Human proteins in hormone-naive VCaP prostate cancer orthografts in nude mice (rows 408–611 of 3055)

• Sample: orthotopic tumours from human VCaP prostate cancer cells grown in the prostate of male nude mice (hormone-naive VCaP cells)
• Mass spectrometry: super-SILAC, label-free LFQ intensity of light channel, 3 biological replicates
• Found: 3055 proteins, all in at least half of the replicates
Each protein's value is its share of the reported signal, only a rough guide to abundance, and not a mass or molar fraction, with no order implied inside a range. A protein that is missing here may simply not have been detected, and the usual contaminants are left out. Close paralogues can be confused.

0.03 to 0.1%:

• AARS1
• AARS2
• AARSD1
• ABCF1
• ACADM
• ACO1
• ADK
• ADNP
• ADSL
• AHCTF1
• AK3
• AKAP9
• AKR7A2
• ALDH18A1
• ALDH1B1
• ALDH4A1
• ALDH5A1
• ANP32B
• ANXA1
• ARFGEF3
• ARHGEF7
• ASRGL1
• ATAD3A
• ATP5PD
• BCAP31
• CCAR2
• CCDC124
• CD9
• CDC5L
• CDK5RAP3
• CISD1
• CKAP5
• CLIC1
• COPB1
• COPE
• CRYZ
• CSTB
• CTSD
• CZIB
• DAP3
• DCPS
• DDAH1
• DDX21
• DHCR7
• DIABLO
• DIAPH1
• DLAT
• DNAAF5
• DNPH1
• DSG2
• DYNC1LI1
• EBP
• EEF1B2
• EIF3A
• EIF3B
• EIF3C/EIF3CL
• ELAVL1
• ENOPH1
• EPCAM
• EPPK1
• ERP44
• FAF2
• FAH
• FAM162A
• FLAD1
• FUBP3
• GAR1
• GARS1
• GBF1
• GDI1
• GEMIN4
• GLO1
• GOLGA2
• GOLGA3
• GTF3C1
• HEXB
• HINT2
• HMGCS1
• HMGCS2
• HPRT1
• HSPA4
• IDH3B
• IDI1
• IGF2R
• IRGQ
• ISOC2
• KIF5B
• LARP1
• LCP1
• LEMD2
• LNPEP
• LRRC40
• LRRFIP1
• LYAR
• MAP1S
• MBOAT2
• MDN1
• ME2
• MMS19
• MRM1
• MRPL1
• MRPL3
• MRPL44
• MTHFD1L
• NAA25
• NAP1L4
• NCLN
• NCSTN
• NDUFA12
• NDUFA13
• NDUFA6
• NDUFS2
• NIPSNAP1
• NOMO2/NOMO3/NOMO1
• NOP2
• NTPCR
• NUDC
• NUDCD1
• NUDT19
• NUP155
• NUP50
• OAS3
• OCIAD2
• PAXX
• PCCA
• PDCD4
• PDHB
• PDHX
• PES1
• PFAS
• PFKL
• PGAM5
• PGLS
• PGM1
• PKP3
• PLCB3
• PLIN3
• PMPCB
• PNP
• PRKAR2A
• PRRC2C
• PSMB1
• PSMD5
• PSMD8
• PTCD3
• PTGES2
• QDPR
• QSOX2
• RAB20
• RBM12B
• RBM28
• RDH11
• RNH1
• RPL13A
• RRS1
• SAMM50
• SARM1
• SCAMP2
• SCCPDH
• SCP2
• SDHB
• SDHC
• SEC13
• SEC31A
• SERPINH1
• SF3B2
• SFPQ
• SHMT1
• SHPK
• SLC25A1
• SMARCC1
• SNX5
• SRM
• STEAP4
• SUGP2
• TAF15
• TARS1
• TARS2
• TBL3
• THUMPD3
• TIMM44
• TMT1A
• TMX1
• TOP2A
• TP53BP1
• TP53RK
• TRAF2
• TRMT10C
• TSFM
• TSN
• UBR4
• UNC45A
• UQCR10
• UQCRQ
• VAV2
• VDAC1
• WDR11
• WDR36
• XPO5
• XRCC1
• YARS1
• ZC3HAV1L
• ZMPSTE24
• ZW10